**Protein abundance in Eubacterium maltosivorans cells grown on glucose (rows 1–285 of 571)**

Eubacterium maltosivorans is a human gut bacterium that can grow as a homoacetogen, fixing CO2 to acetate through the Wood–Ljungdahl pathway, and can also make butyrate. Here, cells were grown anaerobically in basal medium with 20 mM glucose as the carbon and energy source. They were harvested at late exponential phase, and whole-cell protein was digested and measured by label-free mass spectrometry.

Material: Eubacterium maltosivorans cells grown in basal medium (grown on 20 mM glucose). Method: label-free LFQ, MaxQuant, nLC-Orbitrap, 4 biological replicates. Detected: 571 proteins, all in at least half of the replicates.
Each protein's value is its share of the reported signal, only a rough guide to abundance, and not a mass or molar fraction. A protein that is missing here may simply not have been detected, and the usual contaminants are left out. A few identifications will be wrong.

• QCT72007.1 (formate--tetrahydrofolate ligase) — 12%
• QCT71852.1 (elongation factor Tu) — 5.3%
• QCT73670.1 (dihydroxyacetone kinase subunit DhaK) — 5.1%
• QCT72835.1 (type I glyceraldehyde-3-phosphate dehydrogenase) — 3.9%
• QCT72616.1 (acetyl-CoA C-acetyltransferase) — 3.5%
• QCT73571.1 (PTS glucose transporter subunit IIA) — 3.4%
• QCT72496.1 (dihydroxyacetone kinase subunit L) — 3.1%
• QCT73117.1 (chaperonin GroEL) — 2.8%
• QCT73392.1 (Glu/Leu/Phe/Val dehydrogenase) — 2.8%
• QCT72004.1 (5,10-methylenetetrahydrofolate reductase) — 2.3%
• QCT69942.1 (pyruvate:ferredoxin (flavodoxin) oxidoreductase) — 2.2%
• QCT72005.1 (bifunctional 5,10-methylenetetrahydrofolate dehydrogenase/5,10-methenyltetrahydrofolate cyclohydrolase) — 1.9%
• QCT72003.1 (5,10-methylenetetrahydrofolate reductase) — 1.9%
• QCT71714.1 (30S ribosomal protein S13) — 1.5%
• QCT73257.1 (carbon monoxide dehydrogenase) — 1.4%
• QCT73255.1 (acetyl-CoA synthase subunit delta) — 1.3%
• QCT72836.1 (phosphoglycerate kinase) — 1.2%
• QCT72549.1 (hypothetical protein CPZ25_014835) — 1%
• QCT70907.1 (ketol-acid reductoisomerase) — 0.96%
• QCT72495.1 (PTS-dependent dihydroxyacetone kinase phosphotransferase subunit DhaM) — 0.94%
• QCT69869.1 (hypothetical protein CPZ25_000625) — 0.91%
• QCT72837.1 (triose-phosphate isomerase) — 0.9%
• QCT72619.1 (acyl-CoA dehydrogenase) — 0.85%
• QCT72002.1 (dihydrolipoyl dehydrogenase) — 0.82%
• QCT72621.1 (electron transfer flavoprotein subunit alpha/FixB family protein) — 0.81%
• QCT72617.1 (enoyl-CoA hydratase) — 0.79%
• QCT71779.1 (propanediol utilization microcompartment protein PduB) — 0.76%
• QCT73013.1 (serine hydroxymethyltransferase) — 0.72%
• QCT71735.1 (30S ribosomal protein S19) — 0.7%
• QCT72871.1 (3-phosphoglycerate dehydrogenase) — 0.68%
• QCT72390.1 (3-deoxy-7-phosphoheptulonate synthase) — 0.66%
• QCT72620.1 (electron transfer flavoprotein subunit beta/FixA family protein) — 0.66%
• QCT72857.1 (rubrerythrin family protein) — 0.64%
• QCT73395.1 (3-methyl-2-oxobutanoate dehydrogenase subunit VorB) — 0.64%
• QCT70139.1 (aldehyde ferredoxin oxidoreductase) — 0.63%
• QCT73322.1 (amino acid-binding protein) — 0.55%
• QCT71723.1 (50S ribosomal protein L18) — 0.53%
• QCT73276.1 (50S ribosomal protein L7/L12) — 0.53%
• QCT71302.1 (ABC transporter substrate-binding protein) — 0.51%
• QCT72870.1 (3-phosphoserine/phosphohydroxythreonine transaminase) — 0.49%
• QCT70691.1 (cell division protein FtsZ) — 0.48%
• QCT72638.1 (zinc ABC transporter substrate-binding protein) — 0.47%
• QCT70000.1 (acyl carrier protein) — 0.43%
• QCT71739.1 (50S ribosomal protein L3) — 0.4%
• QCT70902.1 (dihydroxy-acid dehydratase) — 0.38%
• QCT70678.1 (bifunctional 4-hydroxy-3-methylbut-2-enyl diphosphate reductase/30S ribosomal protein S1) — 0.38%
• QCT70904.1 (3-isopropylmalate dehydratase small subunit) — 0.36%
• QCT70253.1 (nitroreductase family protein) — 0.35%
• QCT71492.1 (HU family DNA-binding protein) — 0.34%
• QCT71778.1 (propanediol dehydratase large subunit PduC) — 0.33%
• QCT73256.1 (acetyl-CoA synthase subunit gamma) — 0.32%
• QCT71738.1 (50S ribosomal protein L4) — 0.32%
• QCT72087.1 (phosphopyruvate hydratase) — 0.32%
• QCT72943.1 (elongation factor G) — 0.32%
• QCT73312.1 (molecular chaperone DnaK) — 0.32%
• QCT72986.1 (ferredoxin) — 0.31%
• QCT72886.1 (GGGtGRT protein) — 0.3%
• QCT71230.1 (pyruvate kinase) — 0.3%
• QCT73260.1 (CO dehydrogenase/CO-methylating acetyl-CoA synthase complex subunit beta) — 0.27%
• QCT72006.1 (sugar ABC transporter substrate-binding protein) — 0.27%
• QCT70669.1 (translation elongation factor Ts) — 0.27%
• QCT72887.1 (hypothetical protein CPZ25_016670) — 0.27%
• QCT72905.1 (fructose-1,6-bisphosphate aldolase, class II) — 0.26%
• QCT70397.1 (hypothetical protein CPZ25_003365) — 0.25%
• QCT73396.1 (2-oxoglutarate oxidoreductase) — 0.24%
• QCT70079.1 (amino acid ABC transporter substrate-binding protein) — 0.24%
• QCT73504.1 (phosphate propanoyltransferase) — 0.24%
• QCT70400.1 (V-type ATP synthase subunit B) — 0.23%
• QCT73591.1 (V-type ATP synthase subunit A) — 0.22%
• QCT71730.1 (30S ribosomal protein S17) — 0.22%
• QCT72618.1 (3-hydroxybutyryl-CoA dehydrogenase) — 0.22%
• QCT71736.1 (50S ribosomal protein L2) — 0.22%
• QCT72872.1 (DUF1015 domain-containing protein) — 0.21%
• QCT71766.1 (hypothetical protein CPZ25_010655) — 0.2%
• QCT71776.1 (propanediol dehydratase small subunit PduE) — 0.19%
• QCT70010.1 (beta-ketoacyl-[acyl-carrier-protein] synthase II) — 0.19%
• QCT70608.1 (hypothetical protein CPZ25_004470) — 0.19%
• QCT70780.1 (XRE family transcriptional regulator) — 0.19%
• QCT72840.1 (sodium-translocating pyrophosphatase) — 0.18%
• QCT70086.1 (pyruvate, phosphate dikinase) — 0.18%
• QCT71737.1 (50S ribosomal protein L23) — 0.18%
• QCT73313.1 (molecular chaperone DnaJ) — 0.18%
• QCT72838.1 (2,3-bisphosphoglycerate-independent phosphoglycerate mutase) — 0.17%
• QCT73644.1 (cobalamin-binding protein) — 0.17%
• QCT71777.1 (propanediol dehydratase medium subunit PduD) — 0.17%
• QCT71802.1 (transketolase) — 0.16%
• QCT73081.1 (glutamate decarboxylase) — 0.16%
• QCT73383.1 (glycerol dehydrogenase) — 0.16%
• QCT73327.1 (trigger factor) — 0.16%
• QCT71857.1 (DNA-directed RNA polymerase subunit beta) — 0.16%
• QCT71853.1 (elongation factor G) — 0.16%
• QCT71734.1 (50S ribosomal protein L22) — 0.15%
• QCT71710.1 (50S ribosomal protein L17) — 0.15%
• QCT71242.1 (glycerol kinase) — 0.15%
• QCT71718.1 (adenylate kinase) — 0.15%
• QCT73040.1 (30S ribosomal protein S21) — 0.15%
• QCT70006.1 (enoyl-[acyl-carrier-protein] reductase FabK) — 0.14%
• QCT71362.1 (IMP dehydrogenase) — 0.14%
• QCT73122.1 (Glu/Leu/Phe/Val dehydrogenase) — 0.14%
• QCT71241.1 (dihydroxyacetone kinase subunit DhaK) — 0.14%
• QCT71240.1 (dihydroxyacetone kinase subunit L) — 0.14%
• QCT70920.1 (DUF1490 domain-containing protein) — 0.14%
• QCT71722.1 (30S ribosomal protein S5) — 0.14%
• QCT73273.1 (50S ribosomal protein L11) — 0.14%
• QCT72001.1 (glycine cleavage system protein GcvH) — 0.14%
• QCT72391.1 (prephenate dehydrogenase) — 0.13%
• QCT72854.1 (LemA family protein) — 0.13%
• QCT73223.1 (preprotein translocase subunit SecA) — 0.13%
• QCT70796.1 (ubiquinone biosynthesis protein COQ7) — 0.13%
• QCT73397.1 (2-oxoacid:ferredoxin oxidoreductase subunit gamma) — 0.13%
• QCT71727.1 (50S ribosomal protein L5) — 0.13%
• QCT73558.1 (butyryl-CoA:acetate CoA-transferase) — 0.13%
• QCT71858.1 (DNA-directed RNA polymerase subunit beta) — 0.12%
• QCT70879.1 (hypothetical protein CPZ25_005900) — 0.12%
• QCT73258.1 (carbon-monoxide dehydrogenase catalytic subunit) — 0.11%
• QCT71855.1 (30S ribosomal protein S12) — 0.11%
• QCT70662.1 (translation initiation factor IF-2) — 0.11%
• QCT71724.1 (50S ribosomal protein L6) — 0.11%
• QCT71720.1 (50S ribosomal protein L15) — 0.11%
• QCT71803.1 (transketolase) — 0.11%
• QCT73221.1 (ribosome-associated translation inhibitor RaiA) — 0.1%
• QCT73274.1 (50S ribosomal protein L1) — 0.1%
• QCT70905.1 (3-isopropylmalate dehydratase large subunit) — 0.099%
• QCT71996.1 (ubiquinone biosynthesis protein COQ7) — 0.098%
• QCT71854.1 (30S ribosomal protein S7) — 0.098%
• QCT72984.1 ((2Fe-2S) ferredoxin domain-containing protein) — 0.094%
• QCT71721.1 (50S ribosomal protein L30) — 0.094%
• QCT70671.1 (ATP-dependent protease ATPase subunit HslU) — 0.094%
• QCT72628.1 (isoleucine--tRNA ligase) — 0.094%
• QCT71712.1 (30S ribosomal protein S4) — 0.093%
• QCT73074.1 (ABC transporter substrate-binding protein) — 0.092%
• QCT73359.1 (30S ribosomal protein S20) — 0.092%
• QCT71995.1 (bacteriocin) — 0.092%
• QCT70389.1 (argininosuccinate synthase) — 0.09%
• QCT71317.1 (bifunctional phosphoribosylaminoimidazolecarboxamide formyltransferase/IMP cyclohydrolase PurH) — 0.09%
• QCT71321.1 (phosphoribosylaminoimidazolesuccinocarboxamide synthase) — 0.09%
• QCT69940.1 (isocitrate/isopropylmalate dehydrogenase family protein) — 0.089%
• QCT72982.1 (NADH-quinone oxidoreductase subunit NuoE) — 0.088%
• QCT73239.1 (ABC transporter substrate-binding protein) — 0.087%
• QCT69838.1 (dihydrodipicolinate reductase) — 0.087%
• QCT73275.1 (50S ribosomal protein L10) — 0.085%
• QCT71740.1 (30S ribosomal protein S10) — 0.084%
• QCT71733.1 (30S ribosomal protein S3) — 0.084%
• QCT71725.1 (30S ribosomal protein S8) — 0.082%
• QCT72934.1 (YtxH domain-containing protein) — 0.081%
• QCT73597.1 (V-ATPase E-subunit VatE) — 0.08%
• QCT72008.1 (methyltetrahydrofolate cobalamin methyltransferase) — 0.079%
• QCT71711.1 (DNA-directed RNA polymerase subunit alpha) — 0.077%
• QCT70797.1 (DUF2184 domain-containing protein) — 0.077%, detected in 3 of 4
• QCT70917.1 (flavodoxin) — 0.077%
• QCT70903.1 (3-isopropylmalate dehydrogenase) — 0.077%
• QCT73537.1 (50S ribosomal protein L19) — 0.075%
• QCT71878.1 (glutamine synthetase type III) — 0.075%
• QCT71038.1 (cell division protein SepF) — 0.075%
• QCT70632.1 (hypothetical protein CPZ25_004595) — 0.074%
• QCT72447.1 (peroxiredoxin) — 0.074%
• QCT72985.1 (4Fe-4S dicluster domain-containing protein) — 0.074%
• QCT70076.1 (LacI family transcriptional regulator) — 0.073%
• QCT72932.1 (phosphoenolpyruvate--protein phosphotransferase) — 0.073%
• QCT73676.1 (SufD family Fe-S cluster assembly protein) — 0.071%
• QCT70292.1 (indolepyruvate ferredoxin oxidoreductase subunit alpha) — 0.07%
• QCT73320.1 (PBP1A family penicillin-binding protein) — 0.07%
• QCT70897.1 (cytidylate kinase-like family protein) — 0.067%
• QCT73522.1 (acetate kinase) — 0.066%
• QCT69797.1 (toxic anion resistance protein) — 0.066%
• QCT71265.1 (FprA family A-type flavoprotein) — 0.066%
• QCT70398.1 (hypothetical protein CPZ25_003370) — 0.065%
• QCT72866.1 (pyruvate carboxylase) — 0.063%
• QCT71706.1 (50S ribosomal protein L13) — 0.061%
• QCT73570.1 (aspartate-semialdehyde dehydrogenase) — 0.061%
• QCT70666.1 (ribosome recycling factor) — 0.06%
• QCT71848.1 (FAA hydrolase family protein) — 0.06%
• QCT71580.1 (glutamine ABC transporter substrate-binding protein) — 0.058%
• QCT71916.1 (glutamine-hydrolyzing GMP synthase) — 0.056%
• QCT70075.1 (aspartate aminotransferase) — 0.056%
• QCT70670.1 (30S ribosomal protein S2) — 0.056%
• QCT70928.1 (foldase) — 0.056%
• QCT73419.1 (hypothetical protein CPZ25_019555) — 0.054%
• QCT69945.1 (DUF1858 domain-containing protein) — 0.053%
• QCT70058.1 (50S ribosomal protein L21) — 0.053%
• QCT70376.1 (basic amino acid ABC transporter substrate-binding protein) — 0.053%
• QCT70394.1 (hypothetical protein CPZ25_003350) — 0.053%
• QCT71728.1 (50S ribosomal protein L24) — 0.052%
• QCT71445.1 (hypothetical protein CPZ25_008915) — 0.051%
• QCT71870.1 (rubrerythrin family protein) — 0.051%
• QCT71323.1 (phosphoribosylformylglycinamidine synthase) — 0.05%
• QCT70743.1 (nickel ABC transporter, nickel/metallophore periplasmic binding protein) — 0.048%
• QCT72529.1 (ABC transporter substrate-binding protein) — 0.048%
• QCT70424.1 (50S ribosomal protein L35) — 0.047%
• QCT70009.1 (3-oxoacyl-[acyl-carrier-protein] reductase) — 0.047%
• QCT70395.1 (V-type ATP synthase subunit I) — 0.046%, detected in 3 of 4
• QCT71603.1 (aconitate hydratase) — 0.046%
• QCT71814.1 (phospho-sugar mutase) — 0.045%
• QCT70770.1 (SPFH/Band 7/PHB domain protein) — 0.045%
• QCT72231.1 (pyridoxal 5-phosphate synthase lyase subunit PdxS) — 0.044%
• QCT71231.1 (6-phosphofructokinase) — 0.044%
• QCT70901.1 (biosynthetic-type acetolactate synthase large subunit) — 0.044%
• QCT70060.1 (50S ribosomal protein L27) — 0.043%, detected in 3 of 4
• QCT72226.1 (50S ribosomal protein L9) — 0.043%
• QCT73391.1 (branched-chain amino acid transport system II carrier protein) — 0.042%
• QCT71019.1 (50S ribosomal protein L28) — 0.042%
• QCT71450.1 (IreB family regulatory phosphoprotein) — 0.041%
• QCT72394.1 (CRISPR-associated protein) — 0.041%
• QCT71598.1 (dTDP-glucose 4,6-dehydratase) — 0.041%
• QCT69827.1 (DegV family protein) — 0.04%
• QCT72498.1 (amino acid ABC transporter substrate-binding protein) — 0.04%
• QCT73207.1 (cobalamin synthesis protein P47K) — 0.04%
• QCT70181.1 (FAD-binding oxidoreductase) — 0.04%, detected in 3 of 4
• QCT70807.1 (YebC/PmpR family DNA-binding transcriptional regulator) — 0.039%
• QCT71594.1 (hypothetical protein CPZ25_009740) — 0.039%
• QCT73362.1 (50S ribosomal protein L31) — 0.038%, detected in 3 of 4
• QCT70768.1 (OsmC family peroxiredoxin) — 0.038%
• QCT70919.1 (ferrous iron transport protein A) — 0.038%
• QCT72448.1 (FAD-binding protein) — 0.037%
• QCT70423.1 (50S ribosomal protein L20) — 0.037%, detected in 3 of 4
• QCT71815.1 (UTP--glucose-1-phosphate uridylyltransferase) — 0.036%, detected in 3 of 4
• QCT73062.1 (Asp-tRNA(Asn)/Glu-tRNA(Gln) amidotransferase subunit GatA) — 0.036%
• QCT69870.1 (nickel pincer cofactor biosynthesis protein LarB) — 0.036%, detected in 3 of 4
• QCT70455.1 (citrate/2-methylcitrate synthase) — 0.036%, detected in 3 of 4
• QCT71495.1 (peptidylprolyl isomerase) — 0.035%
• QCT70016.1 (hypothetical protein CPZ25_001390) — 0.035%
• QCT71267.1 (hypothetical protein CPZ25_007970) — 0.035%
• QCT70391.1 (bifunctional glutamate N-acetyltransferase/amino-acid acetyltransferase ArgJ) — 0.034%
• QCT73014.1 (alanine:cation symporter family protein) — 0.034%, detected in 3 of 4
• QCT73222.1 (hypothetical protein CPZ25_018520) — 0.034%
• QCT71007.1 (4Fe-4S dicluster domain-containing protein) — 0.034%
• QCT71245.1 (FAD-dependent oxidoreductase) — 0.033%
• QCT70984.1 (zinc ribbon domain-containing protein) — 0.033%
• QCT72024.1 (bifunctional phosphoribosyl-AMP cyclohydrolase/phosphoribosyl-ATP diphosphatase HisIE) — 0.032%
• QCT73569.1 (4-hydroxy-tetrahydrodipicolinate synthase) — 0.032%
• QCT71306.1 (ribonuclease Y) — 0.031%
• QCT70303.1 (polyribonucleotide nucleotidyltransferase) — 0.031%
• QCT71298.1 (dipeptide ABC transporter ATP-binding protein) — 0.03%
• QCT70280.1 (cyclase family protein) — 0.03%
• QCT73532.1 (30S ribosomal protein S16) — 0.03%
• QCT70435.1 (threonine--tRNA ligase) — 0.03%
• QCT73364.1 (elongation factor P) — 0.03%, detected in 3 of 4
• QCT73308.1 (protein-tyrosine-phosphatase) — 0.03%, detected in 3 of 4
• QCT73632.1 (ATP-dependent metallopeptidase FtsH/Yme1/Tma family protein) — 0.029%
• QCT71750.1 (tyrosine--tRNA ligase) — 0.029%, detected in 3 of 4
• QCT70179.1 (electron transfer flavoprotein subunit beta/FixA family protein) — 0.029%
• QCT72417.1 (sn-glycerol-1-phosphate dehydrogenase) — 0.028%
• QCT70998.1 (serine--tRNA ligase) — 0.028%
• QCT71705.1 (30S ribosomal protein S9) — 0.028%
• QCT70310.1 (recombinase RecA) — 0.028%
• QCT70069.1 (DNA-binding response regulator) — 0.028%
• QCT70648.1 (NAD(P)-dependent oxidoreductase) — 0.028%
• QCT69926.1 (glucose-6-phosphate isomerase) — 0.028%, detected in 3 of 4
• QCT71616.1 (carbamoyl-phosphate synthase large subunit) — 0.027%, detected in 3 of 4
• QCT72856.1 (hypothetical protein CPZ25_016515) — 0.027%
• QCT71244.1 (FAD/NAD(P)-binding oxidoreductase) — 0.027%
• QCT73077.1 (nicotinate-nucleotide--dimethylbenzimidazole phosphoribosyltransferase) — 0.027%
• QCT69802.1 (ribulokinase) — 0.026%
• QCT71147.1 (thymidylate synthase (FAD)) — 0.026%, detected in 3 of 4
• QCT70138.1 (4Fe-4S dicluster domain-containing protein) — 0.026%, detected in 3 of 4
• QCT73378.1 (glycine--tRNA ligase) — 0.026%
• QCT72193.1 (thioredoxin) — 0.025%
• QCT71731.1 (50S ribosomal protein L29) — 0.025%
• QCT72946.1 (tryptophan--tRNA ligase) — 0.025%
• QCT72662.1 (phosphomannomutase/phosphoglucomutase) — 0.025%, detected in 3 of 4
• QCT71618.1 (adenylosuccinate synthase) — 0.025%
• QCT72510.1 (FAD/NAD(P)-binding oxidoreductase) — 0.024%
• QCT69997.1 (alcohol dehydrogenase) — 0.024%
• QCT73393.1 (ATP-binding protein) — 0.024%
• QCT71795.1 (CTP synthase) — 0.024%
• QCT73351.1 (aspartate--tRNA ligase) — 0.024%, detected in 3 of 4
• QCT69917.1 (ATP-dependent chaperone ClpB) — 0.024%
• QCT71729.1 (50S ribosomal protein L14) — 0.024%
• QCT71839.1 (type 1 glutamine amidotransferase) — 0.023%
• QCT73229.1 (helix-turn-helix domain-containing protein) — 0.022%, detected in 3 of 4
• QCT72444.1 (XRE family transcriptional regulator) — 0.022%, detected in 3 of 4
• QCT71303.1 (adenylosuccinate lyase) — 0.022%
• QCT73567.1 (2,3,4,5-tetrahydropyridine-2,6-dicarboxylate N-acetyltransferase) — 0.022%
• QCT70603.1 (V-type ATP synthase subunit A) — 0.022%
• QCT73259.1 (carbon monoxide dehydrogenase) — 0.022%, detected in 3 of 4
• QCT72236.1 (30S ribosomal protein S6) — 0.022%, detected in 3 of 4
• QCT70302.1 (30S ribosomal protein S15) — 0.021%, detected in 3 of 4
• QCT70412.1 (nucleoside hydrolase) — 0.021%
• QCT71811.1 (D-alanine--D-alanine ligase) — 0.021%, detected in 3 of 4
• QCT71221.1 (methionine adenosyltransferase) — 0.021%
• QCT73531.1 (signal recognition particle protein) — 0.021%
• QCT70906.1 (citramalate synthase) — 0.021%, detected in 3 of 4
• QCT73618.1 (biosynthetic-type acetolactate synthase large subunit) — 0.021%, detected in 3 of 4
• QCT71297.1 (dipeptide epimerase) — 0.02%, detected in 3 of 4
• QCT73087.1 (formate dehydrogenase subunit alpha) — 0.02%

Formate–tetrahydrofolate ligase heads the list, and methylenetetrahydrofolate reductase, carbon monoxide dehydrogenase and acetyl-CoA synthase subunits also rank high, so the Wood–Ljungdahl pathway is well expressed even on sugar. Glycolytic enzymes and the glucose PTS component are prominent, as are the enzymes that lead from acetyl-CoA towards butyrate (acetyl-CoA acetyltransferase, enoyl-CoA hydratase, acyl-CoA dehydrogenase and electron transfer flavoprotein).